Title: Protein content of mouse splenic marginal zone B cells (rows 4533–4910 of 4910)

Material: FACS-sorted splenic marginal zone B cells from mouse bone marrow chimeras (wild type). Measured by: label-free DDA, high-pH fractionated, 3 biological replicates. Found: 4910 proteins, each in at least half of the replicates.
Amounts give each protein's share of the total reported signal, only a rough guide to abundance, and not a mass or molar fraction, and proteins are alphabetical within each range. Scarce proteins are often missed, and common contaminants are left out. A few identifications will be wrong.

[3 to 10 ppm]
Acyl-CoA dehydrogenase family member 11 (Acad11) [Q80XL6]
Alpha-actinin-1 (Actn1) [Q7TPR4]
Actin-related protein 6 (Actr6) [Q9D864]
AF4/FMR2 family member 4 (Aff4) [Q9ESC8]
Transcription factor Gibbin (Ahdc1) [Q6PAL7]
Alpha-aminoadipic semialdehyde dehydrogenase (Aldh7a1) [Q9DBF1]
E3 ubiquitin-protein ligase AMFR (Amfr) [Q9R049]
Ankyrin repeat domain-containing protein 17 (Ankrd17) [Q99NH0]
Serine/threonine-protein phosphatase 6 regulatory ankyrin repeat subunit A (Ankrd28) [Q505D1]
tRNA endonuclease ANKZF1 (Ankzf1) [Q80UU1]
AP-5 complex subunit zeta-1 (Ap5z1) [Q3U829]
Rho GTPase-activating protein 18 (Arhgap18) [Q8K0Q5]
Rho GTPase-activating protein 24 (Arhgap24) [Q8C4V1]
Armadillo repeat-containing protein 6 (Armc6) [Q8BNU0]
Arrestin domain-containing protein 1 (Arrdc1) [Q99KN1]
Cyclic AMP-dependent transcription factor ATF-2 (Atf2) [P16951]
Autophagy-related protein 2 homolog A (Atg2a) [Q6P4T0]
Atlastin-2 (Atl2) [Q6PA06]
Phospholipid-transporting ATPase IF (Atp11b) [Q6DFW5]
V-type proton ATPase 116 kDa subunit a 1 (Atp6v0a1) [Q9Z1G4]
V-type proton ATPase subunit F (Atp6v1f) [Q9D1K2]
Ataxin-1 (Atxn1) [P54254]
Ataxin-2 (Atxn2) [O70305]
HMG box transcription factor BBX (Bbx) [Q8VBW5]
Calcineurin-binding protein cabin-1 (Cabin1) [G3X8Q1]
CDK2-associated and cullin domain-containing protein 1 (Cacul1) [Q8R0X2]
Caspase-7 (Casp7) [P97864]
Protein CBFA2T3 (Cbfa2t3/Runx1t1) [O54972]
Coiled-coil and C2 domain-containing protein 1A (Cc2d1a) [Q8K1A6]
Coiled-coil domain-containing protein 174 (Ccdc174) [Q3U155]
Protein Daple (Ccdc88c) [Q6VGS5]
Codanin-1 (Cdan1) [Q8CC12]
Cell division cycle protein 27 homolog (Cdc27) [A2A6Q5]
CDK5 regulatory subunit-associated protein 2 (Cdk5rap2) [Q8K389]
Centrosomal protein of 97 kDa (Cep97) [Q9CZ62]
Cilia- and flagella-associated protein 36 (Cfap36) [Q8C6E0]
Chromodomain-helicase-DNA-binding protein 9 (Chd9) [Q8BYH8]
Choline kinase alpha (Chka) [O54804]
H(+)/Cl(-) exchange transporter 7 (Clcn7) [O70496]
Dual specificity protein kinase CLK3 (Clk3) [O35492]
CCR4-NOT transcription complex subunit 4 (Cnot4) [Q8BT14]
CCR4-NOT transcription complex subunit 7 (Cnot7) [Q60809]
Consortin (Cnst) [Q8CBC4]
Cytochrome c oxidase assembly factor 5 (Coa5) [Q99M07]
Conserved oligomeric Golgi complex subunit 1 (Cog1) [Q9Z160]
Conserved oligomeric Golgi complex subunit 7 (Cog7) [Q3UM29]
Collagen alpha-1(I) chain (Col1a1) [P11087]
Atypical kinase COQ8B, mitochondrial (Coq8b) [Q566J8]
CUE domain-containing protein 2 (Cuedc2) [Q9CXX9]
Cytohesin-interacting protein (Cytip) [Q91VY6]
DALR anticodon-binding domain-containing protein 3 (Dalrd3) [Q6PJN8]
DDB1- and CUL4-associated factor 11 (Dcaf11) [Q91VU6]
DNA damage-binding protein 2 (Ddb2) [Q99J79]
DENN domain-containing protein 11 (Dennd11) [Q3UHG7]
DENN domain containing 4A (Dennd4a) [E9Q8V6]
GATOR1 complex protein DEPDC5 (Depdc5) [P61460]
Derlin-2 (Derl2) [Q8BNI4]
Microprocessor complex subunit DGCR8 (Dgcr8) [Q9EQM6]
ATP-dependent RNA helicase DHX33 (Dhx33) [Q80VY9]
Probable ATP-dependent RNA helicase DHX40 (Dhx40) [Q6PE54]
Putative ATP-dependent RNA helicase DHX57 (Dhx57) [Q6P5D3]
Endoribonuclease Dicer (Dicer1) [Q8R418]
Divergent protein kinase domain 1A (Dipk1a) [Q9D6I7]
Disks large homolog 1 (Dlg1) [Q811D0]
Distal membrane-arm assembly complex protein 2 (Dmac2) [Q9D7K5]
DmX-like protein 1 (Dmxl1) [Q6PNC0]
DnaJ homolog subfamily B member 12 (Dnajb12) [Q9QYI4]
2-(3-amino-3-carboxypropyl)histidine synthase subunit 1 (Dph1) [Q5NCQ5]
2-(3-amino-3-carboxypropyl)histidine synthase subunit 2 (Dph2) [Q9CR25]
Diphthine--ammonia ligase (Dph6) [Q9CQ28]
Dipeptidyl peptidase 2 (Dpp7) [Q9ET22]
Probable E3 ubiquitin-protein ligase DTX2 (Dtx2) [Q8R3P2]
Dymeclin (Dym) [Q8CHY3]
Peroxisomal bifunctional enzyme (Ehhadh) [Q9DBM2]
eIF-2-alpha kinase GCN2 (Eif2ak4) [Q9QZ05]
ETS domain-containing protein Elk-4 (Elk4) [P41158]
Ectonucleoside triphosphate diphosphohydrolase 6 (Entpd6) [Q3U0P5]
Ectopic P granules protein 5 homolog (Epg5) [Q80TA9]
ETS translocation variant 3 (Etv3) [Q8R4Z4]
40-kDa huntingtin-associated protein (F8a1) [Q00558]
Oxaloacetate tautomerase FAHD1, mitochondrial (Fahd1) [Q8R0F8]
Glycosaminoglycan xylosylkinase (Fam20b) [Q8VCS3]
Protein FAM210B, mitochondrial (Fam210b) [Q9D8B6]
Protein FAM91A1 (Fam91a1) [Q3UVG3]
FAST kinase domain-containing protein 5, mitochondrial (Fastkd5) [Q7TMV3]
F-box/LRR-repeat protein 20 (Fbxl20) [Q9CZV8]
F-box only protein 28 (Fbxo28) [Q8BIG4]
F-box/WD repeat-containing protein 11 (Fbxw11/Btrc) [Q5SRY7]
Fibrinogen beta chain (Fgb) [Q8K0E8]
FHF complex subunit HOOK interacting protein 2A (Fhip2a) [Q8CDM8]
Acidic fibroblast growth factor intracellular-binding protein (Fibp) [Q9JI19]
Flotillin-1 (Flot1) [O08917]
Forkhead box protein N3 (Foxn3) [Q499D0]
Polypeptide N-acetylgalactosaminyltransferase 12 (Galnt12) [Q8BGT9]
Lysosomal acid glucosylceramidase (Gba1) [P17439]
Glutamate--cysteine ligase regulatory subunit (Gclm) [O09172]
Glycerophosphodiester phosphodiesterase 1 (Gde1) [Q9JL56]
GTPase IMAP family member 6 (Gimap6) [Q8K349]
Glucocorticoid-induced transcript 1 protein (Glcci1) [Q8K3I9]
Golgi-associated plant pathogenesis-related protein 1 (Glipr2) [Q9CYL5]
Glucocorticoid modulatory element-binding protein 1 (Gmeb1) [Q9JL60]
Dihydroxyacetone phosphate acyltransferase (Gnpat) [P98192]
Vesicle transport protein GOT1B (Golt1b) [Q9CR60]
GON-4-like protein (Gon4l) [Q9DB00]
G patch domain-containing protein 4 (Gpatch4) [Q3TFK5]
Glycerophosphocholine phosphodiesterase GPCPD1 (Gpcpd1) [Q8C0L9]
GPN-loop GTPase 2 (Gpn2) [Q8VEJ1]
GRAM domain-containing protein 2B (Gramd2b) [Q6PEM6]
Genetic suppressor element 1 (Gse1) [Q3U3C9]
GDH/6PGL endoplasmic bifunctional protein (H6pd) [Q8CFX1]
Host cell factor 2 (Hcfc2) [Q9D968]
Protein deacetylase HDAC6 (Hdac6) [Q9Z2V5]
Methyltransferase HEMK2 (Hemk2) [Q6SKR2]
Hematopoietically-expressed homeobox protein Hhex (Hhex) [P43120]
Biotin--protein ligase (Hlcs) [Q920N2]
BLOC-3 complex member HPS1 (Hps1) [O08983]
BLOC-2 complex member HPS6 (Hps6) [Q8BLY7]
Heat shock 70 kDa protein 13 (Hspa13) [Q8BM72]
Huntingtin-interacting protein K (Hypk) [Q9CR41]
Cation-independent mannose-6-phosphate receptor (Igf2r) [Q07113]
Inhibitor of nuclear factor kappa-B kinase subunit epsilon (Ikbke) [Q9R0T8]
Cytokine receptor common subunit gamma (Il2rg) [P34902]
Inhibitor of growth protein 1 (Ing1) [Q9QXV3]
Type II inositol 3,4-bisphosphate 4-phosphatase (Inpp4b) [Q6P1Y8]
Interactor protein for cytohesin exchange factors 1 (Ipcef1) [Q5DU31]
Integrin beta-1 (Itgb1) [P09055]
Tyrosine-protein kinase JAK3 (Jak3) [Q62137]
Bifunctional peptidase and (3S)-lysyl hydroxylase Jmjd7 (Jmjd7) [P0C872]
Transcription factor JunD (Jund) [P15066]
KAT8 regulatory NSL complex subunit 3 (Kansl3) [A2RSY1]
E3 ubiquitin-protein ligase KCMF1 (Kcmf1) [Q80UY2]
Kinesin-like protein KIFC1 (Kifc1) [Q9QWT9]
Histone-lysine N-methyltransferase 2B (Kmt2b) [O08550]
Lysine-rich nucleolar protein 1 (Knop1) [Q9Z2Q2]
Lethal(3)malignant brain tumor-like protein 3 (L3mbtl3) [Q8BLB7]
Ragulator complex protein LAMTOR2 (Lamtor2) [Q9JHS3]
Protein LBH (Lbh) [Q9CX60]
Lipoyl amidotransferase LIPT1, mitochondrial (Lipt1) [Q8VCM4]
VIP36-like protein (Lman2l) [P59481]
Leucine-rich repeat-containing protein 41 (Lrrc41) [Q8K1C9]
Leucine-rich repeat flightless-interacting protein 2 (Lrrfip2) [Q91WK0]
LysM and putative peptidoglycan-binding domain-containing protein 2 (Lysmd2) [Q9D7V2]
Dual specificity mitogen-activated protein kinase kinase 5 (Map2k5) [Q9WVS7]
Dual specificity mitogen-activated protein kinase kinase 7 (Map2k7) [Q8CE90]
Mitogen-activated protein kinase kinase kinase 1 (Map3k1) [P53349]
Mitogen-activated protein kinase kinase kinase 2 (Map3k2) [Q61083]
Mitogen-activated protein kinase kinase kinase kinase 4 (Map4k4/Tnik) [P97820]
Mediator of RNA polymerase II transcription subunit 11 (Med11) [Q9D8C6]
Mediator of RNA polymerase II transcription subunit 15 (Med15) [Q924H2]
Mediator of RNA polymerase II transcription subunit 6 (Med6) [Q921D4]
eEF1A lysine and N-terminal methyltransferase (Mettl13) [Q91YR5]
N(6)-adenine-specific methyltransferase METTL4 (Mettl4) [Q3U034]
Mitofusin-1 (Mfn1) [Q811U4]
MAX gene-associated protein (Mga) [A2AWL7]
Calcium uptake protein 2, mitochondrial (Micu2) [Q8CD10]
Mitochondrial intermediate peptidase (Mipep) [A6H611]
MIT domain-containing protein 1 (Mitd1) [Q8VDV8]
MAP kinase-interacting serine/threonine-protein kinase 1 (Mknk1) [O08605]
Btk-PH-domain binding protein (Mllt1) [Q9ERL0]
Corrinoid adenosyltransferase MMAB (Mmab) [Q9D273]
ER membrane protein complex subunit 5 (Mmgt1) [Q8K273]
Max-binding protein MNT (Mnt) [O08789]
Vacuolar fusion protein MON1 homolog B (Mon1b) [Q8BMQ8]
Macrophage-expressed gene 1 protein (Mpeg1) [A1L314]
Mannose-6-phosphate isomerase (Mpi) [Q924M7]
Large ribosomal subunit protein uL10m (Mrpl10) [Q3TBW2]
Small ribosomal subunit protein uS3m (Mrps24) [Q9CQV5]
Small ribosomal subunit protein mS25 (Mrps25) [Q9D125]
Small ribosomal subunit protein mS31 (Mrps31) [Q61733]
Transcription termination factor 2, mitochondrial (Mterf2) [Q8BKY8]
Metal-response element-binding transcription factor 2 (Mtf2) [Q02395]
Phosphatidylinositol-3,5-bisphosphate 3-phosphatase MTMR14 (Mtmr14) [Q8VEL2]
Mitotic-spindle organizing protein 2 (Mzt2) [Q9CQ25]
NEDD4-binding protein 1 (N4bp1) [Q6A037]
Protein NATD1 (Natd1) [Q9DBW3]
Condensin complex subunit 1 (Ncapd2) [Q8K2Z4]
Non-SMC condensin I complex, subunit G (Ncapg) [E9PWG6]
NCK-interacting protein with SH3 domain (Nckipsd) [Q9ESJ4]
Bifunctional heparan sulfate N-deacetylase/N-sulfotransferase 1 (Ndst1) [Q3UHN9]
Transcriptional repressor NF-X1 (Nfx1) [B1AY10]
Non-homologous end-joining factor 1 (Nhej1) [Q3KNJ2]
Ninein (Nin) [Q61043]
NF-kappa-B-activating protein (Nkap) [Q9D0F4]
Nitric oxide-associated protein 1 (Noa1) [Q9JJG9]
Nuclear receptor-binding factor 2 (Nrbf2) [Q8VCQ3]
5'-nucleotidase domain-containing protein 3 (Nt5dc3) [Q3UHB1]
Outer dense fiber protein 2 (Odf2) [A3KGV1]
Prolyl 3-hydroxylase OGFOD1 (Ogfod1) [Q3U0K8]
Origin recognition complex subunit 5 (Orc5) [Q9WUV0]
Oxysterol-binding protein-related protein 2 (Osbpl2) [Q8BX94]
MLV-related proviral Env polyprotein (P10404)
PAN2-PAN3 deadenylation complex catalytic subunit Pan2 (Pan2) [Q8BGF7]
Pyruvate carboxylase, mitochondrial (Pc) [Q05920]
Polycomb group RING finger protein 1 (Pcgf1) [Q8R023]
Programmed cell death protein 7 (Pdcd7) [Q9WTY1]
[Pyruvate dehydrogenase [acetyl-transferring]]-phosphatase 2, mitochondrial (Pdp2) [Q504M2]
Protein pelota homolog (Pelo) [Q80X73]
Peroxisomal membrane protein PEX16 (Pex16) [Q91XC9]
Peroxisomal biogenesis factor 3 (Pex3) [Q9QXY9]
Platelet factor 4 (Pf4) [Q9Z126]
Glucose 1,6-bisphosphate synthase (Pgm2l1) [Q8CAA7]
Phosphatidylinositol 4-phosphate 3-kinase C2 domain-containing subunit alpha (Pik3c2a) [Q61194]
Phosphatidylinositol 4,5-bisphosphate 3-kinase catalytic subunit alpha isoform (Pik3ca) [P42337]
Type 2 phosphatidylinositol 4,5-bisphosphate 4-phosphatase (Pip4p2) [Q9CZX7]
Serine/threonine-protein kinase N2 (Pkn2) [Q8BWW9]
Urokinase plasminogen activator surface receptor (Plaur) [P35456]
Pleckstrin homology domain-containing family A member 1 (Plekha1) [Q8BUL6]
Pleckstrin homology domain-containing family M member 1 (Plekhm1) [Q7TSI1]
Plexin-C1 (Plxnc1) [Q9QZC2]
Mismatch repair endonuclease PMS2 (Pms2) [P54279]
Probable thioesterase PNKD (Pnkd) [Q69ZP3]
DNA-directed RNA polymerase III subunit RPC4 (Polr3d) [Q91WD1]
DNA-directed RNA polymerase III subunit RPC5 (Polr3e) [Q9CZT4]
Phosphopantothenoylcysteine decarboxylase (Ppcdc) [Q8BZB2]
Liprin-beta-2 (Ppfibp2) [O35711]
Protein phosphatase 1D (Ppm1d) [Q9QZ67]
Protein phosphatase Mn(2+)-dependent 1K (Ppm1k) [Q8BXN7]
Serine/threonine-protein phosphatase 6 regulatory subunit 2 (Ppp6r2) [Q8R3Q2]
DNA primase small subunit (Prim1) [P20664]
Prostamide/prostaglandin F synthase (Prxl2b) [Q9DB60]
Receptor-type tyrosine-protein phosphatase alpha (Ptpra) [P18052]
Receptor-type tyrosine-protein phosphatase epsilon (Ptpre) [P49446]
Pumilio homolog 1 (Pum1) [Q80U78]
Uncharacterized protein C3orf38 homolog (Q3TTL0)
Uncharacterized protein KIAA0930 homolog (Q3UE31)
Uncharacterized protein C1orf50 homolog (Q5EBG8)
UPF0489 protein C5orf22 homolog (Q8BGC1)
Ester hydrolase C11orf54 homolog (Q91V76)
Coiled-coil domain-containing protein R3HCC1L (R3hcc1l) [Q8BJM3]
Ras-related protein Rab-7L1 (Rab29) [Q91YQ1]
Rab GTPase-activating protein 1-like (Rabgap1l) [A6H6A9]
Cell cycle checkpoint protein RAD17 (Rad17) [Q6NXW6]
Ras-related protein Rap-2b (Rap2b) [P61226]
RCC1 and BTB domain-containing protein 2 (Rcbtb2) [Q99LJ7]
Receptor expression-enhancing protein 4 (Reep4) [Q8K072]
RNA exonuclease 1 homolog (Rexo1) [Q7TT28]
E3 ubiquitin-protein ligase RMND5A (Rmnd5a) [Q80YQ8]
E3 ubiquitin-protein ligase RNF169 (Rnf169) [E9Q7F2]
RING finger protein 214 (Rnf214) [Q8BFU3]
Ribosomal protein S6 kinase beta-1 (Rps6kb1) [Q8BSK8]
RING1 and YY1-binding protein (Rybp) [Q8CCI5]
Sterile alpha motif domain-containing protein 1 (Samd1) [D3YXK1]
Protein SCO2 homolog, mitochondrial (Sco2) [Q8VCL2]
Protein-associating with the carboxyl-terminal domain of ezrin (Scyl3) [Q9DBQ7]
Protein transport protein Sec24A (Sec24a) [Q3U2P1]
Selenocysteine insertion sequence-binding protein 2 (Secisbp2) [Q3U1C4]
Sentrin-specific protease 6 (Senp6) [Q6P7W0]
Serine hydrolase-like protein (Serhl) [Q9EPB5]
Sideroflexin-5 (Sfxn5) [Q925N0]
Heparan N-sulfatase (Sgsh) [Q9EQ08]
SID1 transmembrane family member 2 (Sidt2) [Q8CIF6]
Tyrosine-protein phosphatase non-receptor type substrate 1 (Sirpa) [P97797]
NAD-dependent protein deacylase sirtuin-6 (Sirt6) [P59941]
Solute carrier family 12 member 9 (Slc12a9) [Q99MR3]
Solute carrier family 25 member 35 (Slc25a35) [Q5SWT3]
Mitochondrial glutathione transporter SLC25A40 (Slc25a40) [Q8BGP6]
Mitochondrial outer membrane protein SLC25A46 (Slc25a46) [Q9CQS4]
Probable RNA polymerase II nuclear localization protein SLC7A6OS (Slc7a6os) [Q7TPE5]
Structure-specific endonuclease subunit SLX4 (Slx4) [Q6P1D7]
Mothers against decapentaplegic homolog 4 (Smad4) [P97471]
SWI/SNF-related matrix-associated actin-dependent regulator of chromatin subfamily A containing DEAD/H box 1 (Smarcad1) [Q04692]
Nonsense-mediated mRNA decay factor SMG7 (Smg7) [Q5RJH6]
Nonsense-mediated mRNA decay factor SMG9 (Smg9) [Q9DB90]
Synaptosomal-associated protein 47 (Snap47) [Q8R570]
Sorting nexin-8 (Snx8) [Q8CFD4]
Transcription factor Sp4 (Sp4) [Q62445]
Sphingosine kinase 2 (Sphk2) [Q9JIA7]
SPRY domain-containing protein 7 (Spryd7) [Q3TFQ1]
Steroid receptor RNA activator 1 (Sra1) [Q80VJ2]
Serum response factor-binding protein 1 (Srfbp1) [Q9CZ91]
SLIT-ROBO Rho GTPase-activating protein 2 (Srgap2) [Q91Z67]
Serine racemase (Srr) [Q9QZX7]
Translocon-associated protein subunit gamma (Ssr3) [Q9DCF9]
Suppressor of tumorigenicity 14 protein homolog (St14) [P56677]
Signal transducing adapter molecule 1 (Stam) [P70297]
StAR-related lipid transfer protein 7, mitochondrial (Stard7) [Q8R1R3]
Signal transducer and activator of transcription 4 (Stat4) [P42228]
Serine/threonine-protein kinase 38-like (Stk38l) [Q7TSE6]
Syntaxin-16 (Stx16) [Q8BVI5]
Syntaxin-binding protein 5 (Stxbp5) [Q8K400]
Transcription factor SPT20 homolog (Supt20h) [Q7TT00]
Transcription initiation factor TFIID subunit 1 (Taf1) [Q80UV9]
Transcription initiation factor TFIID subunit 11 (Taf11) [Q99JX1]
tRNA (guanosine(18)-2'-O)-methyltransferase TARBP1 (Tarbp1) [E9Q368]
Transcription factor 4 (Tcf4) [Q60722]
Tudor domain-containing protein 7 (Tdrd7) [Q8K1H1]
Telomere length regulation protein TEL2 homolog (Telo2) [Q9DC40]
Transforming growth factor-beta receptor-associated protein 1 (Tgfbrap1) [Q3UR70]
Thrombospondin-4 (Thbs4) [Q9Z1T2]
Probable tRNA(His) guanylyltransferase (Thg1l) [Q9CY52]
Threonine synthase-like 1 (Thnsl1) [Q8BH55]
Thiamine-triphosphatase (Thtpa) [Q8JZL3]
Transmembrane protein 143 (Tmem143) [Q8VD26]
Transmembrane protein 9B (Tmem9b) [Q9JJR8]
Tumor necrosis factor receptor superfamily member 13B (Tnfrsf13b) [Q9ET35]
DNA topoisomerase 2-alpha (Top2a) [Q01320]
Pachytene checkpoint protein 2 homolog (Trip13) [Q3UA06]
Tuberin (Tsc2) [Q61037]
TSC22 domain family protein 2 (Tsc22d2) [E9Q7M2]
Gamma-taxilin (Txlng) [Q8BHN1]
Non-receptor tyrosine-protein kinase TYK2 (Tyk2) [Q9R117]
NEDD8-conjugating enzyme UBE2F (Ube2f) [Q9CY34]
Ubiquitin-protein ligase E3B (Ube3b) [Q9ES34]
Ubiquitin-like protein 7 (Ubl7) [Q91W67]
E3 ubiquitin-protein ligase UBR3 (Ubr3) [Q5U430]
Ubiquitin carboxyl-terminal hydrolase 16 (Usp16) [Q99LG0]
Ubiquitin carboxyl-terminal hydrolase 34 (Usp34) [Q6ZQ93]
Ubiquitin carboxyl-terminal hydrolase 38 (Usp38) [Q8BW70]
Synaptic vesicle membrane protein VAT-1 homolog (Vat1) [Q62465]
Vacuolar protein sorting-associated protein 37A (Vps37a) [Q8CHS8]
Vacuolar protein sorting-associated protein 37B (Vps37b) [Q8R0J7]
Vesicle transport through interaction with t-SNAREs homolog 1A (Vti1a) [O89116]
GATOR2 complex protein WDR24 (Wdr24) [Q8CFJ9]
WD repeat-containing protein 7 (Wdr7) [Q920I9]
Protein yippee-like 5 (Ypel5) [P62700]
Endoribonuclease ZC3H12A (Zc3h12a) [Q5D1E7]
Zinc finger CCCH domain-containing protein 3 (Zc3h3) [Q8CHP0]
Zinc finger CCHC-type and RNA-binding motif-containing protein 1 (Zcrb1) [Q9CZ96]
Palmitoyltransferase ZDHHC17 (Zdhhc17) [Q80TN5]
AN1-type zinc finger protein 2B (Zfand2b) [Q91X58]
Zinc finger, C3H1-type containing (Zfc3h1) [B2RT41]
Zinc finger protein 292 (Zfp292) [Q9Z2U2]
Abscission/NoCut checkpoint regulator (Zfyve19) [Q9DAZ9]
Zinc fingers and homeoboxes protein 1 (Zhx1) [P70121]
Zinc finger protein 106 (Znf106) [O88466]
Zinc finger protein 131 (Znf131) [Q8K3J5]
Zinc finger protein 24 (Znf24) [Q91VN1]
Zinc finger protein 280C (Znf280c) [Q6P3Y5]
Zinc finger protein 280D (Znf280d) [Q68FE8]
Zinc finger protein 385A (Znf385a) [Q8VD12]
E3 SUMO-protein ligase ZNF451 (Znf451) [Q8C0P7]
E3 ubiquitin-protein ligase ZNF598 (Znf598) [Q80YR4]
Zinc finger protein 652 (Znf652) [Q5DU09]
Zinc finger protein 668 (Znf668) [Q8K2R5]
Zinc finger protein 687 (Znf687) [Q9D2D7]
Outer kinetochore KNL1 complex subunit ZWINT (Zwint) [Q9CQU5]
Protein zyg-11 homolog B (Zyg11b) [Q3UFS0]

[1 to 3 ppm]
Alpha- and gamma-adaptin-binding protein p34 (Aagab) [Q8R2R3]
Ankyrin repeat and IBR domain-containing protein 1 (Ankib1) [Q6ZPS6]
AP-4 complex subunit epsilon-1 (Ap4e1) [Q80V94]
Arf-GAP with Rho-GAP domain, ANK repeat and PH domain-containing protein 2 (Arap2) [Q8BZ05]
Ankyrin repeat and SOCS box protein 3 (Asb3) [Q9WV72]
Bifunctional apoptosis regulator (Bfar) [Q8R079]
Calcium/calmodulin-dependent protein kinase kinase 2 (Camkk2) [Q8C078]
Calcium and integrin-binding protein 1 (Cib1) [Q9Z0F4]
Cysteine sulfinic acid decarboxylase (Csad) [Q9DBE0]
Dynamin-binding protein (Dnmbp) [Q6TXD4]
Enhancer of polycomb homolog 2 (Epc2) [Q8C0I4]
Filamin-B (Flnb) [Q80X90]
Golgin subfamily A member 7 (Golga7) [Q91W53]
G patch domain-containing protein 2-like (Gpatch2l) [Q6PE65]
G-protein-signaling modulator 1 (Gpsm1) [Q6IR34]
HBS1-like protein (Hbs1l) [Q69ZS7]
HIRA-interacting protein 3 (Hirip3) [Q8BLH7]
Intraflagellar transport protein 140 homolog (Ift140) [E9PY46]
Intraflagellar transport protein 27 homolog (Ift27) [Q9D0P8]
IQ calmodulin-binding motif-containing protein 1 (Iqcb1) [Q8BP00]
Dyslexia-associated protein KIAA0319-like protein (Kiaa0319l) [Q8K135]
KICSTOR complex protein kaptin (Kptn) [Q8VCX6]
Lon protease homolog 2, peroxisomal (Lonp2) [Q9DBN5]
Lymphotoxin-beta (Ltb) [P41155]
MAP kinase-activating death domain protein (Madd) [Q80U28]
MPN domain-containing protein (Mpnd) [Q3TV65]
6-phosphofructo-2-kinase/fructose-2,6-bisphosphatase 2 (Pfkfb2) [P70265]
RAS, guanyl releasing protein 3 (Rasgrp3) [Q6NZH9]
RB1-inducible coiled-coil protein 1 (Rb1cc1) [Q9ESK9]
Mitochondrial mRNA pseudouridine synthase Rpusd3 (Rpusd3) [Q14AI6]
T-complex protein 11-like protein 2 (Tcp11l2) [Q8K1H7]
52 kDa repressor of the inhibitor of the protein kinase (Thap12) [Q9CUX1]
Protein O-mannosyl-transferase TMEM260 (Tmem260) [Q8BMD6]
Trinucleotide repeat-containing gene 6B protein (Tnrc6b) [Q8BKI2]
Tensin-3 (Tns3) [Q5SSZ5]
tRNA dimethylallyltransferase (Trit1) [Q80UN9]
Hamartin (Tsc1) [Q9EP53]
Transcription termination factor 2 (Ttf2) [Q5NC05]
WD repeat-containing protein 41 (Wdr41) [Q3UDP0]
YEATS domain-containing protein 2 (Yeats2) [Q3TUF7]
Zinc-regulated GTPase metalloprotein activator 1 (Zng1) [Q8VEH6]